== Atg7-deficient liver carrying p62 S351A versus control: mouse liver cytoplasmic proteome (1 to 273 of 1095) ==

These mice lack the autophagy enzyme ATG7 in hepatocytes and carry a p62 Ser351-to-alanine knock-in that weakens p62 binding to KEAP1. Controls carry floxed Atg7 without Cre and wild-type p62. Cytoplasmic liver extracts were compared to see which autophagy-loss changes persist when KEAP1 sequestration is reduced.

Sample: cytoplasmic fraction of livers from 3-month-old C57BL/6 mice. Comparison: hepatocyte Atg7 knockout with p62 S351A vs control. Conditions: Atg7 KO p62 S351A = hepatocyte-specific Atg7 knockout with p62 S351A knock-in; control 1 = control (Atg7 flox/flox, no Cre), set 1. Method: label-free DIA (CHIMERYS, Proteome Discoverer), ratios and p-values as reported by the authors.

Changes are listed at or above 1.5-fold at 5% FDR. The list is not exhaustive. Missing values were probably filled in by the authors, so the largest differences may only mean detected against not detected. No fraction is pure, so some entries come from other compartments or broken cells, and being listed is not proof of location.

Of 6606 proteins tested, 895 were higher and 200 lower in “Atg7 KO p62 S351A” than in “control 1”.

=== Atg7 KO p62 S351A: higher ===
Epha2 (Ephrin type-A receptor 2) [Q03145]: 67×; Srxn1 (Sulfiredoxin-1) [Q9D975]: 54×; Rsad2 (S-adenosylmethionine-dependent nucleotide dehydratase RSAD2) [Q8CBB9]: 53×; Cbr3 (Carbonyl reductase [NADPH] 3) [Q8K354]: 50×; Map1lc3a (Microtubule-associated protein 1 light chain 3 alpha) [Q91VR7]: 42×; Gpx2 (Glutathione peroxidase 2) [Q9JHC0]: 38×; Il1rn (Interleukin-1 receptor antagonist protein) [P25085]: 37×; Cd63 (CD63 antigen) [P41731]: 35×; Ly6d (Lymphocyte antigen 6D) [P35459]: 34×; Spp1 (Osteopontin) [P10923]: 33×; Ppp1r1b (Protein phosphatase 1 regulatory subunit 1B) [Q60829]: 32×; Vav1 (Proto-oncogene vav) [P27870]: 31×; Pdzk1ip1 (PDZK1-interacting protein 1) [Q9CQH0]: 30×; Oas1a (2'-5'-oligoadenylate synthase 1A) [P11928]: 29×; Pls1 (Plastin-1) [Q3V0K9]: 28×; Gnpda2 (Glucosamine-6-phosphate deaminase 2) [Q9CRC9]: 28×; Ifit1 (Antiviral innate immune response effector IFIT1) [Q64282]: 25×; Pgap2 (Acyltransferase PGAP2) [Q3TQR0]: 24×; Gstm3 (Glutathione S-transferase Mu 3) [P19639]: 23×; Mthfd1l (Monofunctional C1-tetrahydrofolate synthase, mitochondrial) [Q3V3R1]: 22×; Lcn2 (Neutrophil gelatinase-associated lipocalin) [P11672]: 22×; Ifi27l2b (Interferon alpha-inducible protein 27-like protein 2B) [Q8VC49]: 21×; Sfn (14-3-3 protein sigma) [O70456]: 20×; Pafah1b3 (Platelet-activating factor acetylhydrolase IB subunit alpha1) [Q61205]: 19×; Sting1 (Stimulator of interferon genes protein) [Q3TBT3]: 19×; Anxa13 (Annexin A13) [Q99JG3]: 18×; Osbpl3 (Oxysterol-binding protein-related protein 3) [Q9DBS9]: 17×; Oasl1 (2'-5'-oligoadenylate synthase-like protein 1) [Q8VI94]: 17×; Golm1 (Golgi membrane protein 1) [Q91XA2]: 17×; Stx6 (Syntaxin-6) [Q9JKK1]: 16×.
Krt19 (Keratin, type I cytoskeletal 19) [P19001]: 16×; Ifit2 (Interferon-induced protein with tetratricopeptide repeats 2) [Q64112]: 16×; Hebp2 (Heme-binding protein 2) [Q9WU63]: 15×; Ctps1 (CTP synthase 1) [P70698]: 14×; Slc5a1 (Sodium/glucose cotransporter 1) [Q8C3K6]: 14×; Prkar2b (cAMP-dependent protein kinase type II-beta regulatory subunit) [P31324]: 14×; Spats2l (SPATS2-like protein) [Q91WJ7]: 13×; Tspan8 (Tetraspanin-8) [Q8R3G9]: 13×; Slc1a1 (Excitatory amino acid transporter 3) [P51906]: 13×; Slc1a4 (Neutral amino acid transporter A) [O35874]: 13×; Ak1 (Adenylate kinase isoenzyme 1) [Q9R0Y5]: 12×; Cd34 (Hematopoietic progenitor cell antigen CD34) [Q64314]: 12×; Rex1bd (Required for excision 1-B domain-containing protein) [Q9CYZ6]: 12×; S100a11 (Protein S100-A11) [P50543]: 12×; Ace (Angiotensin-converting enzyme) [P09470]: 11×; Slc39a4 (Zinc transporter ZIP4) [Q78IQ7]: 11×; Ccpg1 (Cell cycle progression protein 1) [Q640L3]: 11×; Pygb (Glycogen phosphorylase, brain form) [Q8CI94]: 11×; Apobr (Apolipoprotein B receptor) [Q8VBT6]: 11×; Cd74 (H-2 class II histocompatibility antigen gamma chain) [P04441]: 11×; Ppic (Peptidyl-prolyl cis-trans isomerase C) [P30412]: 11×; Smad3 (Mothers against decapentaplegic homolog 3) [Q8BUN5]: 11×; Phgdh (D-3-phosphoglycerate dehydrogenase) [Q61753]: 11×; Slc25a24 (Mitochondrial adenyl nucleotide antiporter SLC25A24) [Q8BMD8]: 11×; Nucb2 (Nucleobindin-2) [P81117]: 11×; Tmem263 (Transmembrane protein 263) [Q9DAM7]: 11×; Arhgef16 (Rho guanine nucleotide exchange factor 16) [Q3U5C8]: 10×; Pros1 (Vitamin K-dependent protein S) [Q08761]: 10×; Lmnb1 (Lamin-B1) [P14733]: 10×; Smap (Small acidic protein) [Q9R0P4]: 10×.
Nqo1 (NAD(P)H dehydrogenase [quinone] 1) [Q64669]: 10×; Tgfbr1 (TGF-beta receptor type-1) [Q64729]: 10×; Them6 (Protein THEM6) [Q80ZW2]: 9.9×; Cygb (Cytoglobin) [Q9CX80]: 9.9×; Pcnp (PEST proteolytic signal-containing nuclear protein) [Q6P8I4]: 9.7×; Myof (Myoferlin) [Q69ZN7]: 9.5×; Capg (Macrophage-capping protein) [P24452]: 9.5×; Sort1 (Sortilin) [Q6PHU5]: 9.5×; Cmpk2 (UMP-CMP kinase 2, mitochondrial) [Q3U5Q7]: 9.3×; Gpx7 (Glutathione peroxidase 7) [Q99LJ6]: 9.3×; Isg15 (Ubiquitin-like protein ISG15) [Q64339]: 9.1×; Gipc2 (PDZ domain-containing protein GIPC2) [Q9Z2H7]: 8.5×; Fkbp7 (Peptidyl-prolyl cis-trans isomerase FKBP7) [O54998]: 8.4×; Col14a1 (Collagen alpha-1(XIV) chain) [Q80X19]: 8.4×; Epcam (Epithelial cell adhesion molecule) [Q99JW5]: 8.4×; Slc25a17 (Peroxisomal membrane protein PMP34) [O70579]: 8.3×; Abcc4 (ATP-binding cassette sub-family C member 4) [E9Q236]: 8.2×; Clec7a (C-type lectin domain family 7 member A) [Q6QLQ4]: 8.1×; Mrc2 (C-type mannose receptor 2) [Q64449]: 8×; Reep4 (Receptor expression-enhancing protein 4) [Q8K072]: 7.9×; Pcyox1l (Prenylcysteine oxidase 1-like) [Q8C7K6]: 7.9×; Rrp1b (Ribosomal RNA processing protein 1 homolog B) [Q91YK2]: 7.9×; Niban2 (Protein Niban 2) [Q8R1F1]: 7.9×; Tmem43 (Transmembrane protein 43) [Q9DBS1]: 7.9×; Fam241b (Protein FAM241B) [Q9D882]: 7.8×; Uap1l1 (UDP-N-acetylhexosamine pyrophosphorylase-like protein 1) [Q3TW96]: 7.8×; Art4 (Ecto-ADP-ribosyltransferase 4) [Q9CRA0]: 7.8×; Abr (Active breakpoint cluster region-related protein) [Q5SSL4]: 7.7×; Mcm3 (DNA replication licensing factor MCM3) [P25206]: 7.7×; Ano10 (Anoctamin-10) [Q8BH79]: 7.7×.
Tuba8 (Tubulin alpha-8 chain) [Q9JJZ2]: 7.6×; Prelp (Prolargin) [Q9JK53]: 7.6×; Oxct1 (Succinyl-CoA:3-ketoacid coenzyme A transferase 1, mitochondrial) [Q9D0K2]: 7.6×; Nbr1 (Next to BRCA1 gene 1 protein) [P97432]: 7.5×; Ptgr1 (Prostaglandin reductase 1) [Q91YR9]: 7.5×; Atl1 (Atlastin-1) [Q8BH66]: 7.5×; Bgn (Biglycan) [P28653]: 7.5×; Gca (Grancalcin) [Q8VC88]: 7.5×; Mical1 ([F-actin]-monooxygenase MICAL1) [Q8VDP3]: 7.4×; Tgfbi (Transforming growth factor-beta-induced protein ig-h3) [P82198]: 7.4×; Fntb (Protein farnesyltransferase subunit beta) [Q8K2I1]: 7.3×; Htatip2 (Protein HTATIP2) [Q9Z2G9]: 7.3×; Abcg8 (ATP-binding cassette sub-family G member 8) [Q9DBM0]: 7.2×; Tmem176b (Transmembrane protein 176B) [Q9R1Q6]: 7.1×; B3galt6 (Beta-1,3-galactosyltransferase 6) [Q91Z92]: 6.9×; Wipf3 (WAS/WASL-interacting protein family member 3) [P0C7L0]: 6.9×; Rpia (Ribose-5-phosphate isomerase) [P47968]: 6.9×; Ugt1a7 (UDP-glucuronosyltransferase 1A7) [Q6ZQM8]: 6.9×; Mpeg1 (Macrophage-expressed gene 1 protein) [A1L314]: 6.8×; Efemp2 (EGF-containing fibulin-like extracellular matrix protein 2) [Q9WVJ9]: 6.8×; Ctps2 (CTP synthase 2) [P70303]: 6.8×; Anxa5 (Annexin A5) [P48036]: 6.8×; Tbc1d4 (TBC1 domain family member 4) [Q8BYJ6]: 6.8×; Cyp2a5 (Cytochrome P450 2A5) [P20852]: 6.7×; Ces2c (Acylcarnitine hydrolase) [Q91WG0]: 6.7×; Spon2 (Spondin-2) [Q8BMS2]: 6.7×; Ezr (Ezrin) [P26040]: 6.7×; Rab3d (Ras-related protein Rab-3D) [P35276]: 6.6×; Col3a1 (Collagen alpha-1(III) chain) [P08121]: 6.4×; Serpina10 (Protein Z-dependent protease inhibitor) [Q8R121]: 6.4×.
Lpcat2 (Lysophosphatidylcholine acyltransferase 2) [Q8BYI6]: 6.4×; Plcg2 (1-phosphatidylinositol 4,5-bisphosphate phosphodiesterase gamma-2) [Q8CIH5]: 6.4×; Rab27b (Ras-related protein Rab-27B) [Q99P58]: 6.2×; Cib1 (Calcium and integrin-binding protein 1) [Q9Z0F4]: 6.2×; Tex264 (Testis-expressed protein 264 homolog) [E9Q137]: 6.2×; Tor2a (Torsin-2A) [Q8R1J9]: 6.2×; Lxn (Latexin) [P70202]: 6.2×; Tsku (Tsukushi) [Q8CBR6]: 6×; Trim32 (E3 ubiquitin-protein ligase TRIM32) [Q8CH72]: 6×; Stk39 (STE20/SPS1-related proline-alanine-rich protein kinase) [Q9Z1W9]: 6×; Spp2 (Secreted phosphoprotein 24) [Q8K1I3]: 5.9×; Mcm7 (DNA replication licensing factor MCM7) [Q61881]: 5.9×; Rnf141 (RING finger protein 141) [Q99MB7]: 5.9×; Wwox (WW domain-containing oxidoreductase) [Q91WL8]: 5.9×; Usp20 (Ubiquitin carboxyl-terminal hydrolase 20) [Q8C6M1]: 5.8×; Tbc1d23 (TBC1 domain family member 23) [Q8K0F1]: 5.8×; Dcn (Decorin) [P28654]: 5.8×.

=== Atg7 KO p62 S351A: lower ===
Timd4 (T-cell immunoglobulin and mucin domain-containing protein 4) [Q6U7R4]: 20×; Mecp2 (Methyl-CpG-binding protein 2) [Q9Z2D6]: 13×; Erc2 (ERC protein 2) [Q6PH08]: 10×; Hamp2 (Hepcidin-2) [Q80T19]: 8.8×; Herpud1 (Homocysteine-responsive endoplasmic reticulum-resident ubiquitin-like domain member 1 protein) [Q9JJK5]: 7.5×; Cd163 (Scavenger receptor cysteine-rich type 1 protein M130) [Q2VLH6]: 6.8×; Atg7 (Ubiquitin-like modifier-activating enzyme ATG7) [Q9D906]: 6×; Kalrn (Kalirin) [A2CG49]: 5.5×; Paxx (Protein PAXX) [Q8K0Y7]: 4.6×; Hal (Histidine ammonia-lyase) [P35492]: 4×; Sdc4 (Syndecan-4) [O35988]: 3.9×; Rdh5 (Retinol dehydrogenase 5) [O55240]: 3.9×; Zhx3 (Zinc fingers and homeoboxes protein 3) [Q8C0Q2]: 3.8×; Fn3k (Fructosamine-3-kinase) [Q9ER35]: 3.5×; Rxra (Retinoic acid receptor RXR-alpha) [P28700]: 3.4×; Cdo1 (Cysteine dioxygenase type 1) [P60334]: 3.2×; Rin3 (Ras and Rab interactor 3) [P59729]: 3×; Slc38a3 (Sodium-coupled neutral amino acid transporter 3) [Q9DCP2]: 3×; Slc25a25 (Mitochondrial adenyl nucleotide antiporter SLC25A25) [A2ASZ8]: 2.9×; Mtatp6 (ATP synthase F(0) complex subunit a) [P00848]: 2.9×; Slc6a12 (Sodium- and chloride-dependent betaine transporter) [P31651]: 2.8×; Sfxn2 (Sideroflexin-2) [Q925N2]: 2.8×.
Rai14 (Ankycorbin) [Q9EP71]: 2.8×; Slc10a1 (Hepatic sodium/bile acid cotransporter) [O08705]: 2.8×; Hyal1 (Hyaluronidase-1) [Q91ZJ9]: 2.7×; Bdh2 (Dehydrogenase/reductase SDR family member 6) [Q8JZV9]: 2.7×; Ech1 (Delta(3,5)-Delta(2,4)-dienoyl-CoA isomerase, mitochondrial) [O35459]: 2.7×; Acp5 (Tartrate-resistant acid phosphatase type 5) [Q05117]: 2.6×; Ndufa3 (NADH dehydrogenase [ubiquinone] 1 alpha subcomplex subunit 3) [Q9CQ91]: 2.6×; Cyp2c50 (Cytochrome P450 2C50) [Q91X77]: 2.6×; Txnrd2 (Thioredoxin reductase 2, mitochondrial) [Q9JLT4]: 2.6×; Cd300lg (CMRF35-like molecule 9) [Q1ERP8]: 2.6×; Atg5 (Autophagy protein 5) [Q99J83]: 2.6×; Macrod1 (ADP-ribose glycohydrolase MACROD1) [Q922B1]: 2.5×; Cps1 (Carbamoyl-phosphate synthase [ammonia], mitochondrial) [Q8C196]: 2.5×; Mrps17 (Small ribosomal subunit protein uS17m) [Q9CQE3]: 2.5×; Slc29a1 (Equilibrative nucleoside transporter 1) [Q9JIM1]: 2.4×; Nmnat3 (Nicotinamide/nicotinic acid mononucleotide adenylyltransferase 3) [Q99JR6]: 2.4×; Slc26a1 (Sulfate anion transporter 1) [P58735]: 2.4×; Tpm2 (Tropomyosin beta chain) [P58774]: 2.4×; Retsat (All-trans-retinol 13,14-reductase) [Q64FW2]: 2.4×; Maob (Amine oxidase [flavin-containing] B) [Q8BW75]: 2.4×; Mtfp1 (Mitochondrial fission process protein 1) [Q9CRB8]: 2.4×; Atg16l1 (Autophagy-related protein 16-1) [Q8C0J2]: 2.4×.
Ca14 (Carbonic anhydrase 14) [Q9WVT6]: 2.4×; Ttc36 (Tetratricopeptide repeat protein 36) [Q8VBW8]: 2.3×; Timm21 (Mitochondrial import inner membrane translocase subunit Tim21) [Q8CCM6]: 2.3×; Ak4 (Adenylate kinase 4, mitochondrial) [Q9WUR9]: 2.3×; Ogt (UDP-N-acetylglucosamine--peptide N-acetylglucosaminyltransferase 110 kDa subunit) [Q8CGY8]: 2.3×; Ass1 (Argininosuccinate synthase) [P16460]: 2.3×; Slc38a4 (Sodium-coupled neutral amino acid transporter 4) [Q8R1S9]: 2.3×; Sardh (Sarcosine dehydrogenase, mitochondrial) [Q99LB7]: 2.3×; Etnppl (Ethanolamine-phosphate phospho-lyase) [Q8BWU8]: 2.2×; Asah2 (Neutral ceramidase) [Q9JHE3]: 2.2×; Parp1 (Poly [ADP-ribose] polymerase 1) [P11103]: 2.2×; Slc2a9 (Solute carrier family 2, facilitated glucose transporter member 9) [Q3T9X0]: 2.2×; Asgr2 (Asialoglycoprotein receptor 2) [P24721]: 2.2×; Ghr (Growth hormone receptor) [P16882]: 2.2×; Septin10 (Septin-10) [Q8C650]: 2.2×; Kmo (Kynurenine 3-monooxygenase) [Q91WN4]: 2.2×; Prodh2 (Hydroxyproline dehydrogenase) [Q8VCZ9]: 2.2×; Hpd (4-hydroxyphenylpyruvate dioxygenase) [P49429]: 2.2×; Dmgdh (Dimethylglycine dehydrogenase, mitochondrial) [Q9DBT9]: 2.2×; Dpp4 (Dipeptidyl peptidase 4) [P28843]: 2.2×; Hibadh (3-hydroxyisobutyrate dehydrogenase, mitochondrial) [Q99L13]: 2.1×; Mtatp8 (ATP synthase F(0) complex subunit 8) [P03930]: 2.1×.
Gcat (2-amino-3-ketobutyrate coenzyme A ligase, mitochondrial) [O88986]: 2.1×; Ada (Adenosine deaminase) [P03958]: 2.1×; Mpc2 (Mitochondrial pyruvate carrier 2) [Q9D023]: 2.1×; Slc25a45 (Solute carrier family 25 member 45) [Q8CFJ7]: 2.1×; Slc25a15 (Mitochondrial ornithine transporter 1) [Q9WVD5]: 2.1×; Gls2 (Glutaminase liver isoform, mitochondrial) [Q571F8]: 2.1×; Suox (Sulfite oxidase, mitochondrial) [Q8R086]: 2.1×; Nnt (NAD(P) transhydrogenase, mitochondrial) [Q61941]: 2.1×; Abcc6 (ATP-binding cassette sub-family C member 6) [Q9R1S7]: 2.1×; Atp5mk (ATP synthase F(0) complex subunit k, mitochondrial) [Q78IK2]: 2.1×; Atpaf2 (ATP synthase mitochondrial F1 complex assembly factor 2) [Q91YY4]: 2.1×; Nat8f1 (N-acetyltransferase 8F1) [Q9JIZ0]: 2.1×; Etfrf1 (Electron transfer flavoprotein regulatory factor 1) [Q91V16]: 2.1×; Tfam (Transcription factor A, mitochondrial) [P40630]: 2×; Gm4952 (Glycine N-acyltransferase-like protein) [Q5FW57]: 2×; Scly (Selenocysteine lyase) [Q9JLI6]: 2×; Ca3 (Carbonic anhydrase 3) [P16015]: 2×; Dgat2 (Diacylglycerol O-acyltransferase 2) [Q9DCV3]: 2×; Tubgcp3 (Gamma-tubulin complex component 3) [P58854]: 2×; Atp5po (ATP synthase peripheral stalk subunit OSCP, mitochondrial) [Q9DB20]: 2×; Inmt (Indolethylamine N-methyltransferase) [P40936]: 2×; Ceacam1 (Cell adhesion molecule CEACAM1) [P31809]: 2×.
Trabd (TraB domain-containing protein) [Q99JY4]: 2×; Atp5pb (ATP synthase peripheral stalk subunit b, mitochondrial) [Q9CQQ7]: 2×; Atg3 (Ubiquitin-like-conjugating enzyme ATG3) [Q9CPX6]: 1.9×; Atp5f1c (ATP synthase F(1) complex subunit gamma, mitochondrial) [Q91VR2]: 1.9×; Amdhd1 (Probable imidazolonepropionase) [Q9DBA8]: 1.9×; Cox7a2l (Cytochrome c oxidase subunit 7A2-like, mitochondrial) [Q61387]: 1.9×; Atp5pd (ATP synthase peripheral stalk subunit d, mitochondrial) [Q9DCX2]: 1.9×; Cyc1 (Cytochrome c1, heme protein, mitochondrial) [Q9D0M3]: 1.9×; Asgr1 (Asialoglycoprotein receptor 1) [P34927]: 1.9×; Ece1 (Endothelin-converting enzyme 1) [Q4PZA2]: 1.9×; Atp5mf (ATP synthase F(0) complex subunit f, mitochondrial) [P56135]: 1.9×; Tmem126b (Complex I assembly factor TMEM126B, mitochondrial) [Q9D1R1]: 1.9×; Ethe1 (Persulfide dioxygenase ETHE1, mitochondrial) [Q9DCM0]: 1.9×; Lgals9 (Galectin-9) [O08573]: 1.9×; Ctsf (Cathepsin F) [Q9R013]: 1.9×; Slc16a2 (Monocarboxylate transporter 8) [O70324]: 1.9×; Atp5f1b (ATP synthase F(1) complex catalytic subunit beta, mitochondrial) [P56480]: 1.9×; Cbs (Cystathionine beta-synthase) [Q91WT9]: 1.9×; Abcb11 (Bile salt export pump) [Q9QY30]: 1.9×; Atp5mg (ATP synthase F(0) complex subunit g, mitochondrial) [Q9CPQ8]: 1.9×; Atp5f1a (ATP synthase F(1) complex subunit alpha, mitochondrial) [Q03265]: 1.9×; Coq8a (Atypical kinase COQ8A, mitochondrial) [Q60936]: 1.9×.
Tst (Thiosulfate sulfurtransferase) [P52196]: 1.9×; Gamt (Guanidinoacetate N-methyltransferase) [O35969]: 1.9×; Ca5a (Carbonic anhydrase 5A, mitochondrial) [P23589]: 1.9×; Gnmt (Glycine N-methyltransferase) [Q9QXF8]: 1.9×; Uqcr10 (Cytochrome b-c1 complex subunit 9) [Q8R1I1]: 1.9×; Acot7 (Cytosolic acyl coenzyme A thioester hydrolase) [Q91V12]: 1.9×; Triobp (TRIO and F-actin-binding protein) [Q99KW3]: 1.9×; Atp5me (ATP synthase F(0) complex subunit e, mitochondrial) [Q06185]: 1.9×; Prcp (Lysosomal Pro-X carboxypeptidase) [Q7TMR0]: 1.9×; Bckdhb (2-oxoisovalerate dehydrogenase subunit beta, mitochondrial) [Q6P3A8]: 1.8×; Ahcy (Adenosylhomocysteinase) [P50247]: 1.8×; Vwa8 (von Willebrand factor A domain-containing protein 8) [Q8CC88]: 1.8×; Ggh (Gamma-glutamyl hydrolase) [Q9Z0L8]: 1.8×; Fgf1 (Fibroblast growth factor 1) [P61148]: 1.8×; Sfxn1 (Sideroflexin-1) [Q99JR1]: 1.8×; Mtfr1l (Mitochondrial fission regulator 1-like) [Q9CWE0]: 1.8×; Slc25a42 (Mitochondrial coenzyme A transporter SLC25A42) [Q8R0Y8]: 1.8×; Bckdha (2-oxoisovalerate dehydrogenase subunit alpha, mitochondrial) [P50136]: 1.8×; Mt-Cyb (Cytochrome b) [P00158]: 1.8×; Tmem126a (Transmembrane protein 126A) [Q9D8Y1]: 1.8×; Slc25a21 (Mitochondrial 2-oxodicarboxylate carrier) [Q8BZ09]: 1.8×; Romo1 (Reactive oxygen species modulator 1) [P60603]: 1.8×.
Abca6 (ATP-binding cassette sub-family A member 6) [Q8K441]: 1.8×; Apoa5 (Apolipoprotein A-V) [Q8C7G5]: 1.8×; Uqcrc1 (Cytochrome b-c1 complex subunit 1, mitochondrial) [Q9CZ13]: 1.7×; Nars2 (Asparaginyl-tRNA synthetase) [Q8BGV0]: 1.7×.

NRF2 targets such as Srxn1, Gpx2, Cbr3 and Gstm3 remain strongly raised despite the mutation. Interferon-stimulated proteins and LC3A are also higher. The ER-phagy receptor Tex264 accumulates, in line with impaired ER turnover without autophagy.